## Proteins co-purifying with GFP-tagged Vasa from Drosophila melanogaster ovaries

Vasa is a germline DEAD-box RNA helicase that concentrates in nuage and the pole plasm, where it supports piRNA-mediated transposon silencing and translation of oskar and other posterior determinants. GFP-tagged Vasa, expressed at near-physiological levels from a genomic fosmid, was immunopurified with an anti-GFP nanobody from RNase-treated whole-ovary lysates and compared with pull-downs from flies expressing GFP alone.

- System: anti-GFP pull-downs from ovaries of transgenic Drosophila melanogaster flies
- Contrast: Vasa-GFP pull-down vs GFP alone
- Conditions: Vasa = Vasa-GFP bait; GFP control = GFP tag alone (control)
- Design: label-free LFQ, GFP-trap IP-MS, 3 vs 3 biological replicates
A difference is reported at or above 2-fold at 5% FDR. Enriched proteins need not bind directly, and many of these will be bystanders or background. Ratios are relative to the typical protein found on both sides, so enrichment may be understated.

Of 822 proteins tested, 170 were enriched.

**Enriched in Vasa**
- vas, ATP-dependent RNA helicase vasa	1300-fold
- mtSSB, Single-stranded DNA-binding protein, mitochondrial	190-fold
- RpL28, Large ribosomal subunit protein eL28	140-fold
- RpL18, Large ribosomal subunit protein eL18	91-fold
- stc, Protein shuttle craft	88-fold
- SF2, LD40489p	83-fold
- RpL27A, Large ribosomal subunit protein uL15	79-fold
- faf, Probable ubiquitin carboxyl-terminal hydrolase FAF	78-fold
- Parp, Poly [ADP-ribose] polymerase	74-fold
- RpL7, Large ribosomal subunit protein uL30	68-fold
- RpL32, Large ribosomal subunit protein eL32	65-fold
- RpS6, Small ribosomal subunit protein eS6	65-fold
- rin, AT27578p	49-fold
- RpL24, Large ribosomal subunit protein eL24	48-fold
- RpL4, Large ribosomal subunit protein uL4	48-fold
- RpL6, Large ribosomal subunit protein eL6	40-fold
- RpS24, 40S ribosomal protein S24	35-fold
- RpL18A, Large ribosomal subunit protein eL20	33-fold
- RpS2, Small ribosomal subunit protein uS5	33-fold
- RpL19, Large ribosomal subunit protein eL19	31-fold
- RpL7A, Large ribosomal subunit protein eL8	31-fold
- larp, La-related protein 1	29-fold
- RpL15, Large ribosomal subunit protein eL15	29-fold
- Capr, Caprin homolog	28-fold
- RpS26, Small ribosomal subunit protein eS26	28-fold
- Ns1, Guanine nucleotide-binding protein-like 3 homolog	28-fold
- RpL35, Large ribosomal subunit protein uL29	27-fold
- RpL14, Large ribosomal subunit protein eL14	23-fold
- zip, Myosin heavy chain, non-muscle	21-fold
- RpS9, Small ribosomal subunit protein uS4	21-fold
- RpS11, Small ribosomal subunit protein uS17	20-fold
- AGO2, Protein argonaute-2	18-fold
- RpL23A, FI01658p	17-fold
- RpL8, Large ribosomal subunit protein uL2	17-fold
- dco, Discs overgrown protein kinase	17-fold
- Polr2A, DNA-directed RNA polymerase II subunit RPB1	16-fold
- RpS8, Small ribosomal subunit protein eS8	14-fold
- RpL17, Large ribosomal subunit protein uL22	14-fold
- RpL27, 60S ribosomal protein L27	14-fold
- RpL26, GEO07453p1	12-fold
- RpL5, Large ribosomal subunit protein uL18	11-fold
- EloC, Elongin-C	11-fold
- Srp72, Signal recognition particle subunit SRP72	9.8-fold
- tyf, Twenty-four, isoform B	9.1-fold
- RpL36, Large ribosomal subunit protein eL36	8.8-fold
- bor, ATPase family AAA domain-containing protein 3A homolog	8.6-fold
- raptor, Raptor, isoform B	8.1-fold
- eIF4E1, Eukaryotic translation initiation factor 4E1	8-fold
- RpL10, Large ribosomal subunit protein uL16	7.7-fold
- lig, Protein lingerer	7.4-fold
- wisp, Poly(A) RNA polymerase gld-2 homolog B	7.2-fold
- L	7.1-fold
- SkpA, GEO01111p1	6.6-fold
- RpS23, Small ribosomal subunit protein uS12	6.2-fold
- rdx, Protein roadkill	6.2-fold
- mRpL16, Large ribosomal subunit protein uL16m	5.7-fold
- RpL9, Large ribosomal subunit protein uL6	5.3-fold
- CkIalpha, Casein kinase I isoform alpha	4.9-fold
- Srp68, Signal recognition particle subunit SRP68	4.7-fold
- RpS15, 40S ribosomal protein S15	4.7-fold
- mRpL3, Large ribosomal subunit protein uL3m	4.6-fold
- RpL22, Large ribosomal subunit protein eL22	4.4-fold
- RpS17, Small ribosomal subunit protein eS17	4.4-fold
- mask, Ankyrin repeat and KH domain-containing protein mask	4.3-fold
- gnu, CG5272 protein	4.2-fold
- sqh, Myosin regulatory light chain sqh	4.1-fold
- cup, Protein cup	4.1-fold
- eIF4G	3.9-fold
- DmRH5, RNA helicase	3.9-fold
- eIF3m, Eukaryotic translation initiation factor 3 subunit M	3.2-fold
- Nat1	3.1-fold
- REG, LD45860p	3-fold
- BicC, Protein bicaudal C	2.5-fold
- Nap1, LD21576p	2.5-fold
- Rfc37, Replication factor C subunit 2	2.4-fold

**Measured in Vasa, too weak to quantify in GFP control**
- tej, FI02030p	3/3 replicates
- osk, Maternal effect protein oskar	3/3 replicates
- tapas, Tapas, isoform B	3/3 replicates
- ck, Myosin-VIIa	3/3 replicates
- qin, Qin	3/3 replicates
- gus, Protein gustavus	3/3 replicates
- IKKepsilon, FI05319p	3/3 replicates
- nito, RNA-binding protein spenito	3/3 replicates
- qkr58E-1, Quaking related 58E-1, isoform D	3/3 replicates
- Edc3, Enhancer of mRNA-decapping protein 3	3/3 replicates
- BTBD9, BTB/POZ domain-containing protein 9	3/3 replicates
- Dmel\CG5787, LD23647p	3/3 replicates
- spn-E, Probable ATP-dependent RNA helicase spindle-E	3/3 replicates
- Pih1D1, PIH1 domain containing 1, isoform D	3/3 replicates
- Cul1, Cullin homolog 1	3/3 replicates
- Iqsec, FI21420p1	3/3 replicates
- pyd, Polychaetoid, isoform A	3/3 replicates
- Sas-4, Spindle assembly abnormal 4	3/3 replicates
- APC7, Anaphase promoting complex subunit 7, isoform A	3/3 replicates
- Pgam5, Serine/threonine-protein phosphatase Pgam5, mitochondrial	3/3 replicates
- nclb, Periodic tryptophan protein 1 homolog	3/3 replicates
- Ns2, Nucleolar GTP-binding protein 2	3/3 replicates
- Dmel\CG2124, CG2124	3/3 replicates
- Fsn, F-box/SPRY domain-containing protein 1	3/3 replicates
- SC35, LD32469p	3/3 replicates
- x16, Serine/arginine-rich splicing factor x16	3/3 replicates
- feo, Fascetto	3/3 replicates
- Dmel\CG13917, GH15728p	3/3 replicates
- mRpL15, Large ribosomal subunit protein uL15m	3/3 replicates
- Mys45A, Protein SDA1 homolog	3/3 replicates
- ens, Ensconsin, isoform J	3/3 replicates
- Gar1, H/ACA ribonucleoprotein complex subunit 1	3/3 replicates
- Mlc-c, Myosin-2 essential light chain	3/3 replicates
- EG:63B12.11, GEO02601p1	3/3 replicates
- Sec16, Secretory 16, isoform E	3/3 replicates
- ball, Nucleosomal histone kinase 1	3/3 replicates
- Dmel\CG13185, Midasin	3/3 replicates
- asp, Protein abnormal spindle	3/3 replicates
- mRpL50, Large ribosomal subunit protein mL50	3/3 replicates
- Tailor, Terminal uridylyltransferase Tailor	3/3 replicates
- Ciz1, Ciz1 zinc finger protein, isoform A	3/3 replicates
- mRpL21, Large ribosomal subunit protein bL21m	3/3 replicates
- Dmel\CG9752, Queuosine 5'-phosphate N-glycosylase/hydrolase	3/3 replicates
- CG4364, Pescadillo homolog	3/3 replicates
- rswl, Mitochondrial ribonuclease P protein 1 homolog	3/3 replicates
- Dmel\CG3061, RH07106p	3/3 replicates
- eIF2Bepsilon, Translation initiation factor eIF2B subunit epsilon	3/3 replicates
- mRpS22, GH07821p	3/3 replicates
- CG6994, ATP-dependent RNA helicase DDX54	3/3 replicates
- Neurl4, Neuralized E3 ubiquitin protein ligase 4	3/3 replicates
- eIF2alpha, Eukaryotic translation initiation factor 2 subunit 1	3/3 replicates
- mRpL47, Large ribosomal subunit protein uL29m	3/3 replicates
- Pdcd4, Programmed cell death protein 4	3/3 replicates
- Myo31DF, Unconventional myosin ID	3/3 replicates
- mRpS10, Small ribosomal subunit protein uS10m	3/3 replicates
- mRpS16, Small ribosomal subunit protein bS16m	3/3 replicates
- Glos/Gem4b/Gem4c, Gem-associated protein 4a	3/3 replicates
- Pitslre, Serine/threonine-protein kinase PITSLRE	3/3 replicates
- Srp54k, Signal recognition particle 54 kDa protein	3/3 replicates
- CG5033, Ribosome biogenesis protein BOP1 homolog	3/3 replicates
- swm, Zinc finger protein swm	3/3 replicates
- Cnot4, CCR4-NOT transcription complex subunit 4	3/3 replicates
- mRpL44, Large ribosomal subunit protein mL44	3/3 replicates
- l(3)07882, Nucleolar protein 14 homolog	3/3 replicates
- Dmel\CG9775, RE74585p	3/3 replicates
- mRpL20, Large ribosomal subunit protein bL20m	3/3 replicates
- Blm, RecQ-like DNA helicase Blm	3/3 replicates
- RpI1, DNA-directed RNA polymerase I subunit RPA1	3/3 replicates
- Grip128, Gamma-tubulin complex component	3/3 replicates
- mRpL30, Large ribosomal subunit protein uL30m	3/3 replicates
- mRpL38, Large ribosomal subunit protein mL38	3/3 replicates
- mahj, Protein mahjong	3/3 replicates
- Tdrd3, Survival of motor neuron-related-splicing factor 30	3/3 replicates
- Dmel\CG10465, RE57120p	3/3 replicates
- CG4951, Uncharacterized protein CG4951	3/3 replicates
- mRpL28, Large ribosomal subunit protein bL28m	3/3 replicates
- Spt6, Transcription elongation factor SPT6	3/3 replicates
- mRpL23, Large ribosomal subunit protein uL23m	3/3 replicates
- Lk6, non-specific serine/threonine protein kinase	3/3 replicates
- mRpL39, Large ribosomal subunit protein mL39	3/3 replicates
- rictor, Rapamycin-insensitive companion of Tor, isoform B	3/3 replicates
- enc, Protein encore	3/3 replicates
- ATP8B, Phospholipid-transporting ATPase	3/3 replicates
- SRPK, non-specific serine/threonine protein kinase	3/3 replicates
- Sply, Sphingosine-1-phosphate lyase	3/3 replicates
- Myo10A, Myosin 10A, isoform C	3/3 replicates
- CG17202, c-Myc-binding protein homolog	3/3 replicates
- mRpS23, Small ribosomal subunit protein mS23	3/3 replicates
- Ote, Otefin	3/3 replicates
- Tpst, Protein-tyrosine sulfotransferase	3/3 replicates
- CG11583, Ribosome biogenesis protein BRX1 homolog	3/3 replicates
- mRpL1, Large ribosomal subunit protein uL1m	3/3 replicates
- sona, Sol narae, isoform F	3/3 replicates
- SmB, Small nuclear ribonucleoprotein-associated protein B	3/3 replicates
- Surf6, Surfeit locus protein 6 homolog	3/3 replicates

Known germ plasm and nuage partners are detected only with the bait, including Oskar, the piRNA pathway factors Tapas, Qin, Tejas and Spindle-E, and the Vasa-degrading adaptor Gustavus. Many cytoplasmic ribosomal proteins are also strongly enriched. Part of this may reflect whole ribosomes or RNase-protected RNA bridging to the bait rather than direct contacts.